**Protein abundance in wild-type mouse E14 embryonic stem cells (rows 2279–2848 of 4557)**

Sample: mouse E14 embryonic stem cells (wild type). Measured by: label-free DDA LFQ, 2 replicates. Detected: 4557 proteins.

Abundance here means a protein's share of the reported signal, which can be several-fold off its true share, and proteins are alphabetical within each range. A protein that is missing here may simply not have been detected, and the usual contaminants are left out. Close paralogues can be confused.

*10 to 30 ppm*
gene	protein
Abcg2	ATP-binding cassette sub-family G member 2
Acadsb	Short/branched chain specific acyl-CoA dehydrogenase, mitochondrial
Acbd3	Golgi resident protein GCP60
Acsl1	Long-chain-fatty-acid--CoA ligase 1
Acy1	Aminoacylase-1
Acyp1	Acylphosphatase
Adar	Double-stranded RNA-specific adenosine deaminase
Adat1	tRNA-specific adenosine deaminase 1
Add1	Alpha-adducin
Adprh	ADP-ribosylhydrolase ARH1
Adprs	ADP-ribosylhydrolase ARH3
Ak4	Adenylate kinase 4, mitochondrial
Akap2	A-kinase anchor protein 2
Aldh3a2	Aldehyde dehydrogenase
Aldoc	Fructose-bisphosphate aldolase C
Alg13	Putative bifunctional UDP-N-acetylglucosamine transferase and deubiquitinase ALG13
Anapc1	Anaphase-promoting complex subunit 1
Anapc4	Anaphase-promoting complex subunit 4
Anapc7	Anaphase-promoting complex subunit 7
Ankmy2	Ankyrin repeat and MYND domain-containing protein 2
Ankrd28	Serine/threonine-protein phosphatase 6 regulatory ankyrin repeat subunit A
Apip	Methylthioribulose-1-phosphate dehydratase
Appl1	DCC-interacting protein 13-alpha
Arf5	ADP-ribosylation factor 5
Arhgef1	Rho guanine nucleotide exchange factor 1
Arhgef2	Rho guanine nucleotide exchange factor 2
Arid2	AT-rich interactive domain-containing protein 2
Arih1	E3 ubiquitin-protein ligase ARIH1
Arl1	ADP-ribosylation factor-like protein 1
Arl2	ADP-ribosylation factor-like protein 2
Arl3	ADP-ribosylation factor-like protein 3
Arl8b	ADP-ribosylation factor-like protein 8B
Armc1	Armadillo repeat-containing protein 1
Armc6	Armadillo repeat-containing protein 6
Armt1	Damage-control phosphatase ARMT1
Arrb2	Beta-arrestin-2
Asl	Argininosuccinate lyase
Asph	Aspartyl/asparaginyl beta-hydroxylase
Atad2	ATPase family AAA domain-containing protein 2
Atf1	Cyclic AMP-dependent transcription factor ATF-1
Atl3	Atlastin-3
Atp2b1	Plasma membrane calcium-transporting ATPase 1
Atp5mf	ATP synthase F(0) complex subunit f, mitochondrial
Atp6v1d	V-type proton ATPase subunit D
Atp6v1f	V-type proton ATPase subunit F
Bag3	BAG family molecular chaperone regulator 3
Bag4	BAG family molecular chaperone regulator 4
Bcl2l13	Bcl-2-like protein 13
Birc5	Baculoviral IAP repeat-containing protein 5
Blm	RecQ-like DNA helicase BLM
Blvrb	Flavin reductase (NADPH)
Bnip1	Vesicle transport protein SEC20
Bpnt2	Golgi-resident adenosine 3',5'-bisphosphate 3'-phosphatase
Brox	BRO1 domain-containing protein BROX
Cand2	Cullin-associated NEDD8-dissociated protein 2
Capn1	Calpain-1 catalytic subunit
Carkd	ATP-dependent (S)-NAD(P)H-hydrate dehydratase
Cask	Peripheral plasma membrane protein CASK
Cbfb	Core-binding factor subunit beta
Ccdc117	Coiled-coil domain-containing protein 117
Ccdc12	Coiled-coil domain-containing protein 12
Ccdc86	Coiled-coil domain-containing protein 86
Ccna2	Cyclin-A2
Ccnh	Cyclin-H
Ccnt1	Cyclin-T1
Ccs	Copper chaperone for superoxide dismutase
Ccz1	Vacuolar fusion protein CCZ1 homolog
Cd63	CD63 antigen
Cdc123	Translation initiation factor eIF2 assembly protein
Cdc40	Pre-mRNA-processing factor 17
Cdc42bpb	Serine/threonine-protein kinase MRCK beta
Cdca2	Cell division cycle-associated protein 2
Cdk12	Cyclin-dependent kinase 12
Cdk17	Cyclin-dependent kinase 17
Cdk2ap1	Cyclin-dependent kinase 2-associated protein 1
Cdk4	Cyclin-dependent kinase 4
Cetn3	Centrin-3
Cfap20	Cilia- and flagella-associated protein 20
Cfap36	Cilia- and flagella-associated protein 36
Chaf1a	Chromatin assembly factor 1 subunit A
Chaf1b	Chromatin assembly factor 1 subunit B
Chchd1	Coiled-coil-helix-coiled-coil-helix domain-containing protein 1
Chd7	Chromodomain-helicase-DNA-binding protein 7
Chmp3	Charged multivesicular body protein 3
Chmp7	Charged multivesicular body protein 7
Chp1	Calcineurin B homologous protein 1
Ciao2b	Cytosolic iron-sulfur assembly component 2B
Cisd2	CDGSH iron-sulfur domain-containing protein 2
Cit	Citron Rho-interacting kinase
Cks2	Cyclin-dependent kinases regulatory subunit 2
Clgn	Calmegin
Clk1	Dual specificity protein kinase CLK1
Clpb	Mitochondrial disaggregase
Cnot2	CCR4-NOT transcription complex subunit 2
Cnot9	CCR4-NOT transcription complex subunit 9
Cnpy3	Protein canopy homolog 3
Cog4	Conserved oligomeric Golgi complex subunit 4
Cops7b	COP9 signalosome complex subunit 7b
Cops8	COP9 signalosome complex subunit 8
Cpsf7	Cleavage and polyadenylation specificity factor subunit 7
Crk	Adapter molecule crk
Crtap	Cartilage-associated protein
Cstf1	Cleavage stimulation factor subunit 1
Ctsb	Cathepsin B
Cwc15	Spliceosome-associated protein CWC15 homolog
Cwc22	Pre-mRNA-splicing factor CWC22 homolog
Cwf19l1	CWF19-like protein 1
Cyp51a1	Lanosterol 14-alpha demethylase
Daxx	Death domain-associated protein 6
Dcaf1	DDB1- and CUL4-associated factor 1
Dcaf8	DDB1- and CUL4-associated factor 8
Dcp1a	mRNA-decapping enzyme 1A
Dctn3	Dynactin subunit 3
Ddi2	Protein DDI1 homolog 2
Ddrgk1	DDRGK domain-containing protein 1
Dera	Deoxyribose-phosphate aldolase
Dgcr8	Microprocessor complex subunit DGCR8
Dhcr24	Delta(24)-sterol reductase
Dhodh	Dihydroorotate dehydrogenase (quinone), mitochondrial
Dhps	Deoxyhypusine synthase
Dhrs1	Dehydrogenase/reductase SDR family member 1
Dhx33	ATP-dependent RNA helicase DHX33
Diap2	Protein diaphanous homolog 2
Dicer1	Endoribonuclease Dicer
Dido1	Death-inducer obliterator 1
Dmap1	DNA methyltransferase 1-associated protein 1
Dnajb12	DnaJ homolog subfamily B member 12
Dnajc10	DnaJ homolog subfamily C member 10
Dnajc3	DnaJ homolog subfamily C member 3
Dnm2	Dynamin-2
Dph5	Diphthine synthase
Dppa2	Developmental pluripotency-associated protein 2
Dtd1	D-aminoacyl-tRNA deacylase 1
Ech1	Delta(3,5)-Delta(2,4)-dienoyl-CoA isomerase, mitochondrial
Eci2	Enoyl-CoA delta isomerase 2
Eea1	Early endosome antigen 1
Ehmt1	Histone-lysine N-methyltransferase EHMT1
Eif4enif1	Eukaryotic translation initiation factor 4E transporter
Eipr1	EARP and GARP complex-interacting protein 1
Elp2	Elongator complex protein 2
Emc2	ER membrane protein complex subunit 2
Ep300	Histone acetyltransferase p300
Epb41l3	Band 4.1-like protein 3
Epn2	Epsin-2
Eps8	Epidermal growth factor receptor kinase substrate 8
Eras	GTPase ERas
Exoc2	Exocyst complex component 2
Exoc3	Exocyst complex component 3
Exosc9	Exosome complex component RRP45
Fads2	Acyl-CoA 6-desaturase
FAM120A	Constitutive coactivator of PPAR-gamma-like protein 1
Fam3c	Protein FAM3C
Fam91a1	Protein FAM91A1
Fbxo30	F-box only protein 30
Fcf1	rRNA-processing protein FCF1 homolog
Fdxr	NADPH:adrenodoxin oxidoreductase, mitochondrial
Fech	Ferrochelatase
Fgd1	FYVE, RhoGEF and PH domain-containing protein 1
Fhl1	Four and a half LIM domains protein 1
Flii	Protein flightless-1 homolog
Fn3krp	Ketosamine-3-kinase
Fntb	Protein farnesyltransferase subunit beta
Fpgs	Folylpolyglutamate synthase, mitochondrial
Fsd1	Fibronectin type III and SPRY domain-containing protein 1
Fundc2	FUN14 domain-containing protein 2
Fxn	Frataxin, mitochondrial
Gbp1	Guanylate-binding protein 1
Gbp2	Guanylate-binding protein 2
Gclc	Glutamate--cysteine ligase catalytic subunit
Get4	Golgi to ER traffic protein 4 homolog
Gfpt1	Glutamine--fructose-6-phosphate aminotransferase [isomerizing] 1
Gins1	DNA replication complex GINS protein PSF1
Git1	ARF GTPase-activating protein GIT1
Glrx5	Glutaredoxin-related protein 5, mitochondrial
Gm21992	RNA-binding protein 4B
Gm6871	Predicted gene 6871
Gmnn	Geminin
Gna11	Guanine nucleotide-binding protein subunit alpha-11
Gnas	Guanine nucleotide-binding protein G(s) subunit alpha isoforms short
Gnb2	Guanine nucleotide-binding protein G(I)/G(S)/G(T) subunit beta-2
Gng3	Guanine nucleotide-binding protein G(I)/G(S)/G(O) subunit gamma-3
Gnl1	Guanine nucleotide-binding protein-like 1
Gnpda2	Glucosamine-6-phosphate deaminase 2
Golga3	Golgin subfamily A member 3
Golm1	Golgi membrane protein 1
Gpatch4	G patch domain-containing protein 4
Gpatch8	G patch domain-containing protein 8
Gsk3a	Glycogen synthase kinase-3 alpha
Gsk3b	Glycogen synthase kinase-3 beta
Gstm2	Glutathione S-transferase Mu 2
Gtf2b	Transcription initiation factor IIB
Gtf3c4	General transcription factor 3C polypeptide 4
Guk1	Guanylate kinase
H1-0	Histone H1.0
Haus1	HAUS augmin-like complex subunit 1
Haus4	HAUS augmin-like complex subunit 4
Haus6	HAUS augmin-like complex, subunit 6
Hccs	Holocytochrome c-type synthase
Hectd1	E3 ubiquitin-protein ligase HECTD1
Helz	Probable helicase with zinc finger domain
Hgs	Hepatocyte growth factor-regulated tyrosine kinase substrate
Hibadh	3-hydroxyisobutyrate dehydrogenase, mitochondrial
Hip1	Huntingtin-interacting protein 1
Hk1	Hexokinase
Hnrnph3	Heterogeneous nuclear ribonucleoprotein H3
Hs1bp3	HCLS1-binding protein 3
Hsd17b11	Estradiol 17-beta-dehydrogenase 11
Icam1	Intercellular adhesion molecule 1
Igf2r	Cation-independent mannose-6-phosphate receptor
Igfbp2	Insulin-like growth factor-binding protein 2
Ilkap	Integrin-linked kinase-associated serine/threonine phosphatase 2C
IntS13	Integrator complex subunit 13
Ints14	Integrator complex subunit 14
Ints3	Integrator complex subunit 3
Ints4	Integrator complex subunit 4
Ints6	Integrator complex subunit 6
Iqgap2	Ras GTPase-activating-like protein IQGAP2
Irf2bpl	Probable E3 ubiquitin-protein ligase IRF2BPL
Iscu	Iron-sulfur cluster assembly enzyme ISCU
Ist1	IST1 homolog
Itga3	Integrin alpha-3
Itsn1	Intersectin-1
Ivns1abp	Influenza virus NS1A-binding protein homolog
Katna1	Katanin p60 ATPase-containing subunit A1
Katnb1	Katanin p80 WD40 repeat-containing subunit B1
Kdm3b	Lysine-specific demethylase 3B
Kifbp	KIF-binding protein
Kin	DNA/RNA-binding protein KIN17
Kntc1	Kinetochore-associated protein 1
Kras	GTPase KRas
Lage3	EKC/KEOPS complex subunit Lage3
Lamtor1	Ragulator complex protein LAMTOR1
Lamtor5	Ragulator complex protein LAMTOR5
Llgl2	Lethal(2) giant larvae protein homolog 2
Lman2	Vesicular integral-membrane protein VIP36
Lrrc16a	Leucine-rich repeat-containing protein 16A
Lrrfip2	Leucine-rich repeat flightless-interacting protein 2
Lypla2	Acyl-protein thioesterase 2
Lztfl1	Leucine zipper transcription factor-like protein 1
M6pr	Cation-dependent mannose-6-phosphate receptor
Mad2l1	Mitotic spindle assembly checkpoint protein MAD2A
Maged2	Melanoma-associated antigen D1
Map2k2	Dual specificity mitogen-activated protein kinase kinase 2
Map2k6	Dual specificity mitogen-activated protein kinase kinase 6
Map7	Ensconsin
Mapk14	Mitogen-activated protein kinase 14
Mapk3	Mitogen-activated protein kinase 3
Mapk8	Mitogen-activated protein kinase
Mark3	MAP/microtubule affinity-regulating kinase 3
Mcam	Cell surface glycoprotein MUC18
Mcts2	Malignant T-cell-amplified sequence 2
Mecr	Enoyl-[acyl-carrier-protein] reductase, mitochondrial
Med10	Mediator of RNA polymerase II transcription subunit 10
Med27	Mediator of RNA polymerase II transcription subunit 27
Med29	Mediator of RNA polymerase II transcription subunit 29
Med4	Mediator of RNA polymerase II transcription subunit 4
Med9	Mediator of RNA polymerase II transcription subunit 9
Mettl2	tRNA N(3)-cytidine methyltransferase METTL2
Mettl3	N(6)-adenosine-methyltransferase catalytic subunit METTL3
Mia2	Melanoma inhibitory activity protein 2
Mis18bp1	Mis18-binding protein 1
Morf4l2	Mortality factor 4-like protein 2
Mphosph6	M-phase phosphoprotein 6
Mphosph8	M-phase phosphoprotein 8
Mpp1	55 kDa erythrocyte membrane protein
Mpp7	MAGUK p55 subfamily member 7
Mprip	Myosin phosphatase Rho-interacting protein
Mrpl13	Large ribosomal subunit protein uL13m
Mrpl14	Large ribosomal subunit protein uL14m
Mrpl16	Large ribosomal subunit protein uL16m
Mrpl19	Large ribosomal subunit protein bL19m
Mrpl2	Large ribosomal subunit protein uL2m
Mrpl21	Large ribosomal subunit protein bL21m
Mrpl22	Large ribosomal subunit protein uL22m
Mrpl27	Large ribosomal subunit protein bL27m
Mrpl28	Large ribosomal subunit protein bL28m
Mrpl30	Large ribosomal subunit protein uL30m
Mrpl37	Large ribosomal subunit protein mL37
Mrpl47	Large ribosomal subunit protein uL29m
Mrpl48	Large ribosomal subunit protein mL48
Mrpl54	Large ribosomal subunit protein mL54
Mrpl55	Large ribosomal subunit protein mL55
Mrps15	Small ribosomal subunit protein uS15m
Mrps17	Small ribosomal subunit protein uS17m
Mrps18a	Large ribosomal subunit protein mL66
Mrps28	Small ribosomal subunit protein bS1m
Mtcl1	Microtubule cross-linking factor 1
Mtif2	Translation initiation factor IF-2, mitochondrial
Mtmr7	Phosphatidylinositol-3-phosphate phosphatase MTMR7
Mtmr9	Myotubularin-related protein 9
Mtres1	Mitochondrial transcription rescue factor 1
Mtx2	Metaxin-2
Mydgf	Myeloid-derived growth factor
Myo1e	Unconventional myosin-Ie
Myo5a	Unconventional myosin-Va
N4bp1	NEDD4-binding protein 1
Naa16	N-alpha-acetyltransferase 16, NatA auxiliary subunit
Naxe	NAD(P)H-hydrate epimerase
Nbn	Nibrin
Ncbp2	Nuclear cap-binding protein subunit 2
Nck1	SH2/SH3 adapter protein Nck1
Nckap1	Nck-associated protein 1
Ndc1	Nucleoporin NDC1
Ndufa9	NADH dehydrogenase [ubiquinone] 1 alpha subcomplex subunit 9, mitochondrial
Ndufb3	NADH dehydrogenase [ubiquinone] 1 beta subcomplex subunit 3
Ndufb9	NADH dehydrogenase [ubiquinone] 1 beta subcomplex subunit 9
Ndufs3	NADH dehydrogenase [ubiquinone] iron-sulfur protein 3, mitochondrial
Necap1	Adaptin ear-binding coat-associated protein 1
Nelfb	Negative elongation factor B
Nelfe	Negative elongation factor E
Nfatc2ip	NFATC2-interacting protein
Nfs1	Cysteine desulfurase
Nipsnap2	Protein NipSnap homolog 2
Nkrf	NF-kappa-B-repressing factor
Nnt	NAD(P) transhydrogenase, mitochondrial
Noc4l	Nucleolar complex protein 4 homolog
Nol12	Nucleolar protein 12
Nom1	Nucleolar MIF4G domain-containing protein 1
Npl	N-acetylneuraminate lyase
Nqo2	Ribosyldihydronicotinamide dehydrogenase [quinone]
Nrbp1	Nuclear receptor-binding protein
Nt5c2	Cytosolic purine 5'-nucleotidase
Nt5dc2	5'-nucleotidase domain containing 2
Nubp2	Cytosolic Fe-S cluster assembly factor NUBP2
Nuf2	Kinetochore protein Nuf2
Nup188	Nucleoporin NUP188
Nup210	Nuclear pore membrane glycoprotein 210
Nxn	Nucleoredoxin
Obfc1	CST complex subunit STN1
Ociad1	OCIA domain-containing protein 1
Ogdhl	2-oxoglutarate dehydrogenase-like, mitochondrial
Ogfod1	Prolyl 3-hydroxylase OGFOD1
Oxnad1	Oxidoreductase NAD-binding domain-containing protein 1
Pafah1b2	Platelet-activating factor acetylhydrolase IB subunit beta
Pak1	Non-specific serine/threonine protein kinase
Pald1	Paladin
Palm3	Paralemmin-3
Pam16	Mitochondrial import inner membrane translocase subunit TIM16
Pbk	Lymphokine-activated killer T-cell-originated protein kinase
Pcf11	Pre-mRNA cleavage complex 2 protein Pcf11
Pck2	Phosphoenolpyruvate carboxykinase
Pcyt2	Ethanolamine-phosphate cytidylyltransferase
Pdcd2	Programmed cell death protein 2
Pdcd4	Programmed cell death protein 4
Pdlim7	PDZ and LIM domain protein 7
Pelo	Protein pelota homolog
Phc1	Polyhomeotic-like protein 1
Phf20	PHD finger protein 20
Phip	PH-interacting protein
Pinx1	PIN2/TERF1-interacting telomerase inhibitor 1
Pip4k2b	Phosphatidylinositol 5-phosphate 4-kinase type-2 beta
Pipox	Peroxisomal sarcosine oxidase
Pkn2	Serine/threonine-protein kinase N2
Plcg1	Phosphoinositide phospholipase C
Plekha2	Pleckstrin homology domain-containing family A member 2
Plekha7	Pleckstrin homology domain-containing family A member 7
Plod1	Procollagen-lysine,2-oxoglutarate 5-dioxygenase 1
Plod2	Procollagen-lysine,2-oxoglutarate 5-dioxygenase 2
Pmm2	Phosphomannomutase 2
Pmvk	Phosphomevalonate kinase
Pnpo	Pyridoxine-5'-phosphate oxidase
Pogz	Pogo transposable element with ZNF domain
Polb	DNA polymerase beta
Pold2	DNA polymerase delta subunit 2
Poldip2	Polymerase delta-interacting protein 2
Pole	DNA polymerase epsilon catalytic subunit A
Pole3	DNA polymerase epsilon subunit 3
Polr1b	DNA-directed RNA polymerase I subunit RPA2
Polr2d	DNA-directed RNA polymerase II subunit RPB4
Polr2i	DNA-directed RNA polymerase II subunit RPB9
Polr3a	DNA-directed RNA polymerase
Polr3b	DNA-directed RNA polymerase III subunit RPC2
Pom121	Nuclear envelope pore membrane protein POM 121
Pop4	Ribonuclease P protein subunit p29
Pou2f1	POU domain, class 2, transcription factor 1
Ppfia1	Ppfia1 protein
Ppip5k2	Inositol hexakisphosphate and diphosphoinositol-pentakisphosphate kinase 2
Ppp1r14b	Protein phosphatase 1 regulatory subunit 14B
Ppp4r1	Serine/threonine-protein phosphatase 4 regulatory subunit 1
Prcc	Papillary Renal Cell carcinoma (Translocation-associated)
Preb	Guanine nucleotide-exchange factor SEC12
Prkaa1	5-AMP-activated protein kinase catalytic subunit alpha-1
Prkaca	cAMP-dependent protein kinase catalytic subunit alpha
Prkag1	5'-AMP-activated protein kinase subunit gamma-1
Prkar2a	cAMP-dependent protein kinase type II-alpha regulatory subunit
Prpf18	Pre-mRNA-splicing factor 18
Prpf38b	Pre-mRNA-splicing factor 38B
Prrc2b	Protein PRRC2B
Psmd9	26S proteasome non-ATPase regulatory subunit 9
Psmg3	Proteasome assembly chaperone 3
Ptbp3	Polypyrimidine tract-binding protein 3
Ptk2	Focal adhesion kinase 1
Ptms	Parathymosin
Ptpn11	Tyrosine-protein phosphatase non-receptor type 11
Ptpn6	Tyrosine-protein phosphatase non-receptor type 6
Ptrhd1	Putative peptidyl-tRNA hydrolase PTRHD1
Pum2	Pumilio homolog 2
Pus10	tRNA pseudouridine synthase Pus10
Pycard	Apoptosis-associated speck-like protein containing a CARD
Pycr1	Pyrroline-5-carboxylate reductase 1, mitochondrial
Q3TQI7	Splicing factor C9orf78 homolog
Q9D937	Uncharacterized protein C11orf98 homolog
Qser1	Glutamine and serine-rich protein 1
Qtrt1	Queuine tRNA-ribosyltransferase catalytic subunit 1
Rab21	Ras-related protein Rab-21
Rab35	Ras-related protein Rab-35
Rab3gap2	Rab3 GTPase-activating protein non-catalytic subunit
Rab9	Ras-related protein Rab-9A
Rabep1	Rab GTPase-binding effector protein 1
Rabep2	Rab GTPase-binding effector protein 2
Rabgap1	Rab GTPase-activating protein 1
Rabggta	Geranylgeranyl transferase type-2 subunit alpha
Racgap1	Rac GTPase-activating protein 1
Rad51	DNA repair protein RAD51 homolog 1
Ranbp9	Ran-binding protein 9
Rap1gds1	Rap1 GTPase-GDP dissociation stimulator 1
Rbbp9	Serine hydrolase RBBP9
Rbm15	RNA-binding protein 15
Rbm22	Pre-mRNA-splicing factor RBM22
Rbm33	RNA-binding protein 33
Rbm38	RNA-binding protein 38
Rbm7	RNA-binding protein 7
Rbpms	RNA-binding protein with multiple splicing
Rcn1	Reticulocalbin-1
Rdh11	Retinol dehydrogenase 11
Rexo2	Oligoribonuclease, mitochondrial
Rexo4	RNA exonuclease 4
Rfk	Riboflavin kinase
Rheb	GTP-binding protein Rheb
Rhoc	Rho-related GTP-binding protein RhoC
Rnaseh2b	Ribonuclease H2 subunit B
Rnf20	E3 ubiquitin-protein ligase BRE1A
Rnf213	E3 ubiquitin-protein ligase RNF213
Rnf40	E3 ubiquitin-protein ligase BRE1B
Rngtt	mRNA-capping enzyme
RO60	RNA-binding protein Ro60
Rock2	Rho-associated protein kinase
Rpe	Ribulose-phosphate 3-epimerase
Rpf1	Ribosome production factor 1
Rpp40	Ribonuclease P protein subunit p40
Rps6ka3	Ribosomal protein S6 kinase alpha-3
Rpusd2	Pseudouridylate synthase RPUSD2
Rsrc1	Serine/Arginine-related protein 53
Rtf2	Replication termination factor 2
Rwdd1	RWD domain-containing protein 1
Rwdd4	RWD domain-containing protein 4
Rybp	RING1 and YY1-binding protein
Saal1	Protein SAAL1
Safb2	Scaffold attachment factor B2
Samm50	Sorting and assembly machinery component 50 homolog
Scaf4	SR-related and CTD-associated factor 4
Scamp3	Secretory carrier-associated membrane protein 3
Scd2	Acyl-CoA desaturase 2
Sco1	Protein SCO1 homolog, mitochondrial
Scyl2	SCY1-like protein 2
Sde2	Splicing regulator SDE2
Sdf2l1	Stromal cell-derived factor 2-like protein 1
Sdf4	45 kDa calcium-binding protein
Sec14l1	SEC14-like protein 1
Sec23a	Protein transport protein Sec23A
Sec62	Translocation protein SEC62
Setdb1	Histone-lysine N-methyltransferase SETDB1
Sfswap	Splicing factor, suppressor of white-apricot homolog
Sh3bgrl3	SH3 domain-binding glutamic acid-rich-like protein 3
Sh3glb1	Endophilin-B1
Shcbp1	SHC SH2 domain-binding protein 1
Shq1	Protein SHQ1 homolog
Skic3	Superkiller complex protein 3
Slc12a7	Solute carrier family 12 member 7
Slc25a1	Tricarboxylate transport protein, mitochondrial
Slc38a4	Sodium-coupled neutral amino acid transporter 4
Slc39a10	Zinc transporter ZIP10
Slc4a1ap	Solute carrier family 4 (anion exchanger), member 1, adaptor protein
Slx9	Ribosome biogenesis protein SLX9 homolog
Smarcd2	SWI/SNF-related matrix-associated actin-dependent regulator of chromatin subfamily D member 2
Smg8	Nonsense-mediated mRNA decay factor SMG8
Sms	Spermine synthase
Smyd5	Protein-lysine N-trimethyltransferase SMYD5
Snip1	Smad nuclear-interacting protein 1
Sntb2	Beta-2-syntrophin
Snx27	Sorting nexin-27
Spag9	C-Jun-amino-terminal kinase-interacting protein 4
Spcs3	Signal peptidase complex subunit 3
Specc1	Cytospin-B
Sptlc1	Serine palmitoyltransferase 1
Srbd1	S1 RNA-binding domain-containing protein 1
Srfbp1	Serum response factor-binding protein 1
Srgap2	SLIT-ROBO Rho GTPase-activating protein 2
Stag1	Cohesin subunit SA-1
Stam	Signal transducing adapter molecule 1
Stam2	Signal transducing adapter molecule 2
Stk38	Serine/threonine-protein kinase 38
Strn4	Striatin-4
Stt3a	Dolichyl-diphosphooligosaccharide--protein glycosyltransferase subunit STT3A
Stx12	Syntaxin-12
Syf2	Pre-mRNA-splicing factor SYF2
Taf7	Transcription initiation factor TFIID subunit 7
Taok1	Serine/threonine-protein kinase TAO1
Tbl2	Transducin beta-like protein 2
Tdp1	Tyrosyl-DNA phosphodiesterase 1
Tfdp1	Transcription factor Dp-1
Tfip11	Tuftelin-interacting protein 11
Timeless	Protein timeless homolog
Timm10	Mitochondrial import inner membrane translocase subunit Tim10
Tk1	Thymidine kinase, cytosolic
Tle4	Transducin-like enhancer protein 4
Tmed9	Transmembrane emp24 domain-containing protein 9
Tmem11	Transmembrane protein 11, mitochondrial
Tmem263	Transmembrane protein 263
Toe1	Target of EGR1 protein 1
Tom1	Target of Myb protein 1
Top2b	DNA topoisomerase 2-beta
Topbp1	DNA topoisomerase 2-binding protein 1
Tor1aip2	Torsin-1A-interacting protein 2
Trappc11	Trafficking protein particle complex subunit 11
Trappc8	Trafficking protein particle complex 8
Triml2	Tripartite motif family-like 2
Trir	Telomerase RNA component interacting RNase
Trmt11	tRNA (guanine(10)-N2)-methyltransferase homolog
Trmt2a	tRNA (uracil-5-)-methyltransferase homolog A
Trmt5	tRNA (guanine(37)-N(1))-methyltransferase
Tsc22d2	TSC22 domain family protein 2
Ttc4	Tetratricopeptide repeat protein 4
Ttc5	Tetratricopeptide repeat protein 5
Tubgcp2	Gamma-tubulin complex component 2
Tut1	Speckle targeted PIP5K1A-regulated poly(A) polymerase
Txnl4a	Thioredoxin-like protein 4A
Uap1	UDP-N-acetylhexosamine pyrophosphorylase
Ube2d3	Ubiquitin-conjugating enzyme E2 D3
Ube2q1	Ubiquitin-conjugating enzyme E2 Q1
Ubl5	Ubiquitin-like protein 5
Ubxn4	UBX domain-containing protein 4
Ubxn7	UBX domain-containing protein 7
Ufl1	E3 UFM1-protein ligase 1
Ugp2	UTP--glucose-1-phosphate uridylyltransferase
Ung	Uracil-DNA glycosylase
Upf2	Regulator of nonsense transcripts 2
Uqcrh	Cytochrome b-c1 complex subunit 6, mitochondrial
Urb2	URB2 ribosome biogenesis 2 homolog (S. cerevisiae)
Usp19	Ubiquitin carboxyl-terminal hydrolase
Usp26	Ubiquitin carboxyl-terminal hydrolase 26
Usp38	Ubiquitin carboxyl-terminal hydrolase 38
Usp4	Ubiquitin carboxyl-terminal hydrolase 4
Usp47	Ubiquitin carboxyl-terminal hydrolase 47
Utp23	rRNA-processing protein UTP23 homolog
Vac14	Protein VAC14 homolog
Vps25	Vacuolar protein-sorting-associated protein 25
Vps26b	Vacuolar protein sorting-associated protein 26B
Vps28	Vacuolar protein sorting-associated protein 28 homolog
Vwa5a	von Willebrand factor A domain-containing protein 5A
Wdr6	tRNA (34-2'-O)-methyltransferase regulator WDR6
Wdr70	WD repeat-containing protein 70
Wiz	Protein Wiz
Wrnip1	ATPase WRNIP1
Xpo4	Exportin-4
Ythdc1	YTH domain-containing protein 1
Yy1	Transcriptional repressor protein YY1
Zc3h13	Zinc finger CCCH domain-containing protein 13
Zc3h14	Zinc finger CCCH domain-containing protein 14
Zc3h4	Zinc finger CCCH domain-containing protein 4
Zmat2	Zinc finger matrin-type protein 2
Zmpste24	CAAX prenyl protease 1 homolog
Zmynd8	Zinc finger, MYND-type containing 8
Znf106	Zinc finger protein 106
Znf143	Zinc finger protein 143
Znf280c	Zinc finger protein 280C
Znf281	Zinc finger protein 281
Znf706	Zinc finger protein 706
Znf830	Zinc finger protein 830
Zwilch	Protein zwilch homolog